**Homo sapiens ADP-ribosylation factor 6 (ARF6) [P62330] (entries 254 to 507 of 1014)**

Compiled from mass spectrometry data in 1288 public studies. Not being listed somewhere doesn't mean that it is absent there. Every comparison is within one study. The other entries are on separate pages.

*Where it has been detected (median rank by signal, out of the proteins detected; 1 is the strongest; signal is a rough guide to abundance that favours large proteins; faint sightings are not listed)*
  PL45 cells: #940 of 2500 (1 study)
  HSB-2 cells: #1100 of 3300 (1 study)
  H460 cells: #1300 of 4800 (2 studies, 1100 to 1500)
  A549 cells: #1500 of 6400 (25 studies, middle half 1100 to 2100)
  olfactory bulb: #1100 of 3300 (1 study)
  occipital artery: #1200 of 4200 (1 study)
  pancreas: #1300 of 4400 (4 studies, 640 to 1300)
  endothelial colony forming cells: #1700 of 8300 (1 study)
  SW1463 cells: #1800 of 8600 (1 study)
  astrocytes: #1300 of 4800 (2 studies, 1100 to 1500)
  lung adenocarcinoma cells: #1600 of 7100 (2 studies, 650 to 2600)
  coronary artery smooth muscle cells: #1200 of 3600 (2 studies, 990 to 1300)
  podocytes: #1000 of 2700 (2 studies, 940 to 1000)
  ventricular zone: #990 of 2600 (1 study)
  glomeruli: #780 of 1600 (3 studies, 190 to 850)
  myotubes: #980 of 2500 (3 studies, 890 to 1300)
  epidermis of skin equivalent: #1200 of 3700 (1 study)
  monocyte-derived mature dendritic cells (Homo sapiens with Human alphaherpesvirus 1): #1200 of 3900 (1 study)
  HSC-6 cells: #1100 of 3200 (1 study)
  glioblastoma stem cells: #1100 of 2900 (2 studies)
  pancreatic tumor: #1400 of 5100 (4 studies, 1000 to 1800)
  CD8+ T cells: #1000 of 2600 (3 studies, 570 to 1000)
  granulosa cells: #1200 of 4000 (4 studies, 680 to 1400)
  SU.86.86 cells: #1800 of 7900 (1 study)
  HaCaT cells: #1200 of 3900 (7 studies, 320 to 1800)
  MRC-5 cells: #1200 of 3500 (3 studies, 830 to 2000)
  urothelial tumoroids: #1200 of 3800 (1 study)
  naive B cells: #1100 of 3300 (2 studies, 980 to 1300)
  LS174T cells: #1400 of 4700 (2 studies, 1300 to 1400)
  Calu-3 cells: #1700 of 7400 (2 studies, 1100 to 2300)
  teratoma: #1200 of 3400 (1 study)
  TT cells: #1800 of 8100 (1 study)
  monocyte-derived mature dendritic cells: #1200 of 3900 (1 study)
  white matter: #1400 of 5200 (2 studies, 1300 to 1600)
  A673 cells: #1500 of 5900 (2 studies, 1500 to 1600)
  Purkinje cells: #1200 of 3400 (1 study)
  KGN cells: #1300 of 4100 (3 studies, 1100 to 1400)
  monocyte-derived mature dendritic cells (Homo sapiens with Human alphaherpesvirus 2): #1200 of 3900 (1 study)
  gingival crevicular fluid (Homo sapiens with microbial community): #990 of 2500 (1 study)
  thoracic aorta: #1600 of 6800 (1 study)
  SNU-C5 cells (Homo sapiens with Escherichia coli): #1900 of 9100 (1 study)
  mature monocyte-derived dendritic cells (Homo sapiens with human herpesvirus 1): #1200 of 3800 (1 study)
  Jurkat cells: #1600 of 6500 (15 studies, middle half 1500 to 2400)
  NCI-H1568 cells: #1700 of 7200 (1 study)
  aortic endothelial cells: #1600 of 6100 (2 studies, 1200 to 1900)
  A1847 cells: #1300 of 4400 (1 study)
  HCCLM3 cells: #1500 of 5800 (1 study)
  keratinocytes: #1300 of 4100 (6 studies, 980 to 2800)
  exocrine pancreas parenchyma: #1000 of 2500 (1 study)
  epidermal keratinocytes: #1200 of 3400 (2 studies, 910 to 1500)
  pancreatic stellate cells: #1300 of 4200 (1 study)
  ACHN cells: #1200 of 3400 (1 study)
  cerebellum: #1200 of 3700 (5 studies, 790 to 2700)
  induced neurons: #1600 of 5900 (5 studies, 980 to 2100)
  circulating osteoprogenitor cells: #1100 of 2900 (1 study)
  mature monocyte-derived dendritic cells (Homo sapiens with human herpesvirus 2): #1300 of 3800 (1 study)
  MKN cells: #970 of 2200 (1 study)
  ALL-SIL cells: #1200 of 3300 (1 study)
  OE19 cells: #1200 of 3200 (1 study)
  MUTZ-3 cells: #1300 of 4200 (1 study)
  SNU-387 cells: #1600 of 6300 (2 studies, 830 to 2500)
  THP-1 macrophages: #1400 of 4800 (8 studies, middle half 1300 to 1600)
  HFF-1 cells (Homo sapiens with Human betaherpesvirus 5): #1500 of 5100 (1 study)
  A375R cells: #1600 of 5600 (1 study)
  skeletal muscle myotubes: #1200 of 3400 (2 studies, 520 to 1900)
  SCC-25 cells: #1200 of 3300 (1 study)
  trophectoderm stem cells: #1100 of 3000 (1 study)
  naive T cells: #1500 of 5400 (1 study)
  Huh7 cells (Homo sapiens with Zika virus): #890 of 1800 (1 study)
  macrophages: #1300 of 3600 (2 studies, 490 to 2000)
  platelets: #1200 of 3500 (5 studies, 850 to 1600)
  T-REx-293 cells: #1800 of 7100 (2 studies, 1700 to 1800)
  bile duct: #1400 of 4600 (1 study)
  LM2 cells: #1800 of 7400 (1 study)
  EBC-1 cells: #1800 of 7100 (1 study)
  SUIT-2.028 cells: #880 of 1700 (1 study)
  bronchial epithelial cells: #1400 of 4600 (2 studies, 1300 to 1600)
  cultured cancer cells: #1900 of 8300 (1 study)
  hCMEC/D3 cells: #1600 of 5500 (2 studies, 1100 to 2000)
  valve interstitial cells: #1800 of 7600 (1 study)
  HMy2.C1R cells: #1900 of 7700 (1 study)
  kidney cortex: #1400 of 4600 (2 studies, 880 to 2000)
  lung tumor: #1500 of 4700 (5 studies, 1400 to 1600)
  dermis: #1100 of 2500 (2 studies, 1000 to 1100)
  SNU-C5 cells: #1900 of 8000 (1 study)
  umbilical vein endothelial cells: #1600 of 5600 (4 studies, 990 to 1700)
  prostate cancer cells: #1900 of 8400 (2 studies, 1300 to 2600)
  glioblastoma primary cells: #1200 of 3200 (1 study)
  epiretinal membrane: #720 of 1200 (1 study)
  SUM159PT cells: #1600 of 5600 (5 studies, 650 to 3200)
  Huh7 cells (Homo sapiens with Dengue virus): #910 of 1800 (1 study)
  Caki-2 cells: #1200 of 3300 (1 study)
  SCaBER cells: #1600 of 5400 (1 study)
  CFPAC-1 cells: #1000 of 2200 (2 studies, 790 to 1200)
  Merkel cell carcinoma xenograft tumor (Homo sapiens with Mus musculus): #2200 of 11000 (1 study)
  cortical plate: #1100 of 2600 (1 study)
  colon mucosa: #1300 of 3700 (4 studies, 910 to 1800)
  H1299 cells: #1800 of 7300 (3 studies, 170 to 2200)
  LOUCY cells: #1300 of 3600 (1 study)
  dental pulp stem cells: #1400 of 4400 (1 study)
  tumor pericytes: #1600 of 5600 (1 study)
  melanoma: #1900 of 7300 (3 studies, 880 to 2800)
  myocardium: #1700 of 6000 (1 study)
  A375 cells: #1700 of 6000 (12 studies, middle half 1500 to 2200)
  A549 cells (Homo sapiens with Influenza B virus): #1600 of 5300 (1 study)
  HEK293 Flp-In cells: #2000 of 8400 (1 study)
  MCF7-TR cells: #1200 of 3100 (1 study)
  MOLM-13 cells: #1700 of 5800 (3 studies, 880 to 2100)
  OECM-1 cells: #1800 of 6700 (1 study)
  bone marrow mesenchymal progenitor cells: #1300 of 3500 (1 study)
  Panc-1 cells: #1800 of 6600 (5 studies, 1100 to 2400)
  THP-1 cells (Homo sapiens with Mycobacterium marinum): #1200 of 3100 (1 study)
  THP-1 cells: #1600 of 5100 (13 studies, middle half 1400 to 2100)
  breast: #1700 of 5900 (3 studies, 950 to 1900)
  vertebra: #1700 of 5700 (1 study)
  HMC3 cells: #2000 of 8100 (2 studies, 750 to 3200)
  HBEC3-KT cells: #1500 of 4600 (1 study)
  mature monocyte-derived dendritic cells: #1400 of 3800 (1 study)
  regulatory T cells: #1200 of 3100 (1 study)
  MCF7 and T47D cells: #1900 of 7400 (1 study)
  NUGC cells: #1100 of 2200 (1 study)
  GAMG cells: #1900 of 7000 (2 studies, 1700 to 2000)
  NCI-H1650 cells: #1300 of 3300 (1 study)
  Huh-7 Lunet cells: #1200 of 2700 (1 study)
  kidney tubulointerstitium: #1900 of 6800 (1 study)
  Capan-2 cells: #1100 of 2400 (3 studies, 820 to 1200)
  Burkitt lymphoma tumor: #1600 of 4900 (1 study)
  DLD-1 cells: #1500 of 4200 (8 studies, middle half 1200 to 1700)
  astrocytes (Homo sapiens with Severe acute respiratory syndrome coronavirus 2): #1700 of 5600 (1 study)
  cytotrophoblast progenitor cells: #1200 of 2900 (1 study)
  NBL-S cells: #1400 of 3900 (1 study)
  retinal pigment epithelium: #1900 of 7100 (1 study)
  cancer-associated fibroblasts: #1900 of 6700 (2 studies, 1400 to 2400)
  WM239A cells: #1900 of 7200 (1 study)
  gingiva: #870 of 1400 (1 study)
  glioblastoma cells: #1900 of 6800 (4 studies, 1400 to 2500)
  temporal artery: #1500 of 4200 (1 study)
  Huh7 cells (Homo sapiens with Poliovirus): #970 of 1800 (1 study)
  lentoid bodies: #2100 of 8700 (1 study)
  LN-229 cells: #1200 of 2900 (1 study)
  MO3.13 cells: #1300 of 3200 (1 study)
  MOLT-16 cells: #1300 of 3400 (1 study)
  pericytes (Homo sapiens with Human immunodeficiency virus 1 with Severe acute respiratory syndrome coronavirus 2): #1900 of 6500 (1 study)
  astrocytes (Homo sapiens with Human immunodeficiency virus 1 with Severe acute respiratory syndrome coronavirus 2): #1700 of 5600 (1 study)
  PNT1A cells: #1700 of 5300 (1 study)
  hTERT RPE-1 cells: #2000 of 7100 (3 studies, 1500 to 2000)
  bone marrow stromal stem cells: #1400 of 3700 (1 study)
  QBI-293 cells: #1900 of 7000 (1 study)
  colorectal tumor: #1500 of 4000 (5 studies, 790 to 1900)
  HPAC cells: #1100 of 2400 (3 studies, 1100 to 1200)
  reticulocytes: #800 of 1200 (1 study)
  B-ALL cells: #1000 of 1800 (1 study)
  THP-1 macrophages (Homo sapiens with Vaccinia virus): #2000 of 7200 (1 study)
  HFFF-TERT fibroblasts (Homo sapiens with Vaccinia virus): #2000 of 6900 (2 studies, 1900 to 2000)
  AML cells: #1800 of 5800 (4 studies, 850 to 2600)
  infrarenal aorta: #1100 of 2300 (1 study)
  OVCAR-3 cells: #2200 of 8700 (2 studies, 900 to 3500)
  KM12L4a cells: #1800 of 5600 (1 study)
  T24 cells: #1800 of 5700 (3 studies, 550 to 2200)
  HCT116 cells: #1800 of 5600 (30 studies, middle half 1500 to 2300)
  GP2d cells: #1900 of 6200 (1 study)
  RPTEC/TERT1 cells: #1400 of 3300 (2 studies, 1300 to 1500)
  pancreatic β-like cell spheroids: #1200 of 2400 (1 study)
  colon organoids: #1400 of 3300 (3 studies, 860 to 1900)
  limbal epithelial stem cells: #1500 of 4100 (1 study)
  IMR-32 cells: #1300 of 3200 (1 study)
  epithelial cells: #1300 of 2900 (1 study)
  CuFi-5 cells: #1400 of 3700 (1 study)
  iPSC-derived neurons: #2000 of 6800 (6 studies, 810 to 5200)
  myoblasts: #1200 of 2700 (2 studies, 980 to 1500)
  A549 cells (Homo sapiens with Influenza A virus): #2000 of 7100 (4 studies, 680 to 3200)
  HGEK-16 gingival keratinocytes (Homo sapiens with Aggregatibacter actinomycetemcomitans): #1400 of 3300 (1 study)
  pericytes (Homo sapiens with Severe acute respiratory syndrome coronavirus 2): #1900 of 6500 (1 study)
  induced pluripotent stem cells: #2100 of 7700 (15 studies, middle half 1800 to 2500)
  HK-2 cells: #1600 of 4600 (2 studies, 730 to 2600)
  iPSC-derived cardiomyocyte differentiation culture: #1600 of 4400 (1 study)
  urothelial tumor cells: #1500 of 3700 (1 study)
  iPSC-derived midbrain progenitor cells: #2000 of 6700 (1 study)
  breast tumor: #1500 of 4100 (7 studies, 650 to 3300)
  induced hepatocytes: #1900 of 5900 (1 study)
  HGEK-16 gingival keratinocytes (Homo sapiens with Aggregatibacter aphrophilus): #1400 of 3300 (1 study)
  CD3+ T cells: #1400 of 3100 (1 study)
  HGEK-16 gingival keratinocytes: #1400 of 3100 (1 study)
  ovary: #1500 of 3600 (2 studies, 920 to 2000)
  LP-1 cells: #2200 of 8100 (1 study)
  SK-MEL-28 cells: #2500 of 11000 (1 study)
  neural stem cells: #2200 of 8400 (2 studies, 2100 to 2400)
  frontal lobe: #1300 of 3000 (1 study)
  uterine fluid: #1200 of 2400 (1 study)
  glioblastoma tumor: #1400 of 3100 (1 study)
  hTERT-BJ-5ta fibroblasts: #1200 of 2300 (1 study)
  Huh7 cells (Homo sapiens with Severe acute respiratory syndrome coronavirus 2): #2100 of 7600 (1 study)
  colorectal adenoma: #1800 of 5200 (2 studies, 1500 to 2100)
  WaGa cells (Homo sapiens with Merkel cell polyomavirus): #1600 of 4200 (1 study)
  BE(2)-C cells: #1800 of 5400 (2 studies, 1600 to 2000)
  HGEK-16 gingival keratinocytes (Homo sapiens with Aggregatibacter aphrophilus with Aggregatibacter actinomycetemcomitans): #1400 of 3300 (1 study)
  PEER cells: #1400 of 3400 (1 study)
  SK-N-BE(2)-C cells: #1700 of 4700 (1 study)
  cerebral organoids: #1900 of 6100 (6 studies, 1200 to 2600)
  prefrontal cortex: #2300 of 8500 (1 study)
  CCRF-CEM cells: #1500 of 3600 (1 study)
  HCA2 fibroblasts: #1100 of 2000 (1 study)
  ileum: #1500 of 3500 (1 study)
  N/TERT keratinocytes: #1700 of 4700 (1 study)
  A549 cells (Homo sapiens with Simian adenovirus Y25 with Severe acute respiratory syndrome coronavirus 2): #2000 of 6400 (1 study)
  SUIT-2 cells: #1200 of 2300 (2 studies, 1000 to 1300)
  iPSC-derived neuronal cells: #2200 of 7600 (1 study)
  oocytes: #1100 of 1900 (1 study)
  NLF cells: #1500 of 3600 (1 study)
  OCI-AML3 cells: #1800 of 5100 (2 studies, 930 to 2700)
  Ewing sarcoma xenograft tumors (Homo sapiens with Mus musculus): #1900 of 5600 (1 study)
  CD34+ bone marrow cells: #1600 of 4100 (1 study)
  myoblasts (Homo sapiens with Zika virus): #1400 of 3300 (1 study)
  P12-ICHIKAWA cells: #1500 of 3300 (1 study)
  Caco-2 cells: #1700 of 4500 (5 studies, 590 to 1900)
  LGG275 astrocytoma cells: #1800 of 5300 (1 study)
  lung: #1500 of 3400 (9 studies, middle half 1200 to 1700)
  anus: #1300 of 2600 (1 study)
  HD-MB03 cells: #1700 of 4300 (2 studies, 530 to 2800)
  H1975 cells: #1400 of 3000 (1 study)
  appendix: #1100 of 2000 (1 study)
  A431/CCKBR cells: #1500 of 3500 (1 study)
  heart: #1700 of 4200 (3 studies, 1500 to 2600)
  cerebral cortex: #1900 of 5500 (4 studies, 980 to 2200)
  RPMI-8226 cells: #2000 of 6200 (2 studies, 1100 to 2900)
  HEK293 cells: #2100 of 6700 (38 studies, middle half 1600 to 2600)
  U2OS cells: #1900 of 5400 (17 studies, middle half 1400 to 2100)
  Hs 578T cells: #1900 of 5600 (2 studies, 1500 to 2300)
  SeAx cells: #1500 of 3500 (1 study)
  H4 neuroglioma cells: #1500 of 3500 (1 study)
  HPB-ALL cells: #1500 of 3200 (1 study)
  OPM-2 cells: #2300 of 8100 (1 study)
  peripheral blood AML blasts: #1900 of 5500 (1 study)
  A549 cells (Homo sapiens with Severe acute respiratory syndrome coronavirus 2): #1600 of 4100 (4 studies, 960 to 3100)
  adrenal medulla: #1300 of 2400 (1 study)
  trophoblast stem cells: #1900 of 5200 (2 studies, 850 to 2900)
  surgical drain fluid: #1100 of 1700 (1 study)
  iPSC-derived cardiomyocytes: #2000 of 6000 (7 studies, 1300 to 3400)
  conventional CD4+ T cells: #1400 of 3000 (1 study)
  Caki-1 cells: #1500 of 3400 (1 study)
  HepAD38 cells: #1700 of 4400 (1 study)
  trigeminal ganglion: #1200 of 2300 (1 study)
  endothelial cells: #1700 of 4300 (1 study)
  293T cells (Homo sapiens with Severe acute respiratory syndrome coronavirus 2): #2300 of 7600 (1 study)
  HAP1 cells: #2200 of 7000 (12 studies, middle half 1900 to 2500)
  dermal lymphatic endothelial cells: #1800 of 4600 (1 study)
  Caco-2 cells (Homo sapiens with Severe acute respiratory syndrome coronavirus 2): #1900 of 5200 (3 studies, 1900 to 2700)
  Ishikawa cells: #1900 of 5400 (2 studies, 1000 to 2800)
  low-density neutrophils: #1500 of 3200 (1 study)
  peripheral blood leukocytes: #1700 of 4100 (1 study)
  sonicate fluid: #1400 of 2700 (1 study)
  BT-549 cells: #2000 of 5900 (4 studies, 1700 to 3700)
  skin tumor: #2100 of 6500 (1 study)
  air-liquid interface bronchial epithelial cultures (Homo sapiens with Rhinovirus C): #1200 of 1900 (1 study)